# Lactose

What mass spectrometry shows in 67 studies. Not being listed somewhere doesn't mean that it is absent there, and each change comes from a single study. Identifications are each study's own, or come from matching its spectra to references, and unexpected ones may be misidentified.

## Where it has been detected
blood plasma (Homo sapiens) [8 studies]
liver (Mus musculus) [8 studies]
urine (Homo sapiens) [7 studies]
feces (Homo sapiens) [5 studies]
cecal contents (Mus musculus) [3 studies]
heart (Mus musculus) [3 studies]
blood serum (Homo sapiens) [2 studies]
liver (Homo sapiens) [2 studies]
blood serum (Mus musculus) [2 studies]
feces (Mus musculus) [2 studies]
feces (microbial community with Homo sapiens) [2 studies]
whole animal (Aphaenogaster picea) [1 study]
inflorescence (Arabidopsis thaliana) [1 study]
leaf (Arabidopsis thaliana) [1 study]
root (Arabidopsis thaliana) [1 study]
cultured cells (Auxenochlorella protothecoides) [1 study]
blood plasma (Bos taurus) [1 study]
uterine fluid (Bos taurus) [1 study]
duodenum (Canis lupus familiaris) [1 study]
ileum (Canis lupus familiaris) [1 study]
colon (Canis lupus familiaris) [1 study]
rectum (Canis lupus familiaris) [1 study]
milk (Capra hircus) [1 study]
cultured cells (Escherichia coli) [1 study]
feces (Felis catus) [1 study]
melanoma cells (Homo sapiens) [1 study]
breast milk (Homo sapiens) [1 study]
feces (Homo sapiens with microbial community) [1 study]
saliva (Homo sapiens) [1 study]
intestinal lumen (Homo sapiens) [1 study]
stool (Homo sapiens) [1 study]
cerebellum (Homo sapiens) [1 study]
inferior temporal gyrus (Homo sapiens) [1 study]
HEK293 cells (Homo sapiens) [1 study]
blood (Homo sapiens) [1 study]
HEK293T cells (Homo sapiens) [1 study]
pupa (Megachile rotundata) [1 study]
juvenile (Metacarcinus magister) [1 study]
kidney (Mus musculus) [1 study]
lung (Mus musculus) [1 study]
blood plasma (Mus musculus) [1 study]
blood serum (Mus musculus with Pseudomonas aeruginosa) [1 study]
kidney cortex (Mus musculus) [1 study]
cecal contents (Mus musculus with Clostridium sporogenes) [1 study]
feces (Mus musculus with Clostridium sporogenes) [1 study]
urine (Mus musculus with Anaerostipes sp.) [1 study]
urine (Mus musculus with Citrobacter portucalensis) [1 study]
cecal contents (Mus musculus with Eggerthella lenta) [1 study]
large intestine contents (Mus musculus) [1 study]
large intestine contents (Mus musculus with Eggerthella lenta) [1 study]
small intestine contents (Mus musculus) [1 study]
small intestine contents (Mus musculus with Eggerthella lenta) [1 study]
extensor digitorum longus muscle (Mus musculus) [1 study]
soleus muscle (Mus musculus) [1 study]
urine (Rattus norvegicus) [1 study]
cultured cells (Streptococcus gordonii) [1 study]
cultured cells (Streptococcus mutans) [1 study]
cultured cells (Streptococcus oralis) [1 study]
feces (Sus scrofa) [1 study]
feces (Sus scrofa with Escherichia coli) [1 study]

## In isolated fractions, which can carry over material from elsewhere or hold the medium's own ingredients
cultured cells, culture medium (Escherichia coli) [1 study]
lymphoblastoid cell lines, culture medium (Homo sapiens) [1 study]
reactor water, culture medium (microbial community) [1 study]

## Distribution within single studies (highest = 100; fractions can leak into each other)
Canis lupus familiaris: duodenum 100, ileum 56, colon 21, rectum 20

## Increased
vancomycin vs placebo, both on high-fat diet — cecal contents of 129S1/SvImJ mice — 12-fold (n=4)
vancomycin vs placebo, both on high-fat diet — cecal contents of 129S6/SvEvTac mice — 2.1-fold (n=4)
vancomycin vs placebo, both on high-fat diet — cecal contents of C57BL/6J mice — 9.5-fold (n=4)
Clostridium sporogenes mono-colonization vs germ-free — cecal contents of adult male Swiss Webster mice — 1.9-fold (n=4)
5% D-tagatose vs no D-tagatose, both with 0.2% glucose — Streptococcus gordonii DL1 cells grown in chemically defined medium with 0.2% glucose — 2.2-fold (n=4)
UQCRC1 knockout vs wild type — human HEK293T cells — 3.2-fold (n=6)

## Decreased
high-fat diet (placebo water) vs chow diet — cecal contents of 129S1/SvImJ mice — 6.4-fold (n=4)
high-fat diet (placebo water) vs chow diet — cecal contents of 129S6/SvEvTac mice — 6.4-fold (n=4)
high-fat diet (placebo water) vs chow diet — cecal contents of C57BL/6J mice — 4.3-fold (n=3)
five-member bacterial community vs germ-free — cecal contents of adult male Swiss Webster mice — 4.6-fold (n=5)
six-member bacterial community vs germ-free — cecal contents of adult male Swiss Webster mice — 5.9-fold (n=5)
Bacteroides thetaiotaomicron mono-colonization vs germ-free — cecal contents of adult male Swiss Webster mice — 28-fold (n=4)
Citrobacter portucalensis mono-colonization vs germ-free — cecal contents of adult male Swiss Webster mice — 20-fold (n=8)
6 weeks after clindamycin with placebo vs baseline — feces of healthy adult domestic shorthair research cats — 7.1-fold (n=8)
Bacteroides thetaiotaomicron mono-colonization vs germ-free — feces of adult male Swiss Webster mice — 63-fold (n=4)
Citrobacter portucalensis mono-colonization vs germ-free — feces of adult male Swiss Webster mice — 16-fold (n=8)
grain-based chow vs low-fiber purified diet, both with anti-PD-1 — feces of female C57BL/6J mice bearing subcutaneous tumors — 5.2-fold (n=6)
high-cellulose purified diet vs low-fiber purified diet, both with anti-PD-1 — feces of female C57BL/6J mice bearing subcutaneous tumors — 4-fold (n=6)
high-cellulose purified diet with 1.9% inulin vs low-fiber purified diet, both with anti-PD-1 — feces of female C57BL/6J mice bearing subcutaneous tumors — 3.9-fold (n=6)
high-cellulose purified diet with 8% inulin vs low-fiber purified diet, both with anti-PD-1 — feces of female C57BL/6J mice bearing subcutaneous tumors — 5.3-fold (n=6)
cows with metritis vs matched cows without metritis, on the day of metritis diagnosis — uterine fluid of Holstein dairy cows — 3.5-fold (n=52)

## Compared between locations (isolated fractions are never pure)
ileum vs duodenum — intestinal contents of healthy adult dogs — 2.2-fold lower (n=6)